**DARS2 (AA_TRNA_LIGASE_II domain-containing protein), Gallus gallus [F1NTB0]**

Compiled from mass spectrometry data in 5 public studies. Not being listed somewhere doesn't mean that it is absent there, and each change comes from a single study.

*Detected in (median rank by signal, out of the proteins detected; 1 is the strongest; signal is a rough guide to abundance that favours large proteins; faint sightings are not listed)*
- chondrogenic micromass culture  no. 1700 of 5900 (1 study)
- DT40 cells  no. 2000 of 6100 (1 study)
- midbrain  no. 3100 of 5800 (1 study)
- liver  no. 3300 of 5300 (1 study)

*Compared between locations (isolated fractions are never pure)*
- Gallus gallus embryo cells | migrasomes (trypsin) vs cell body | 2.1-fold higher (n=2)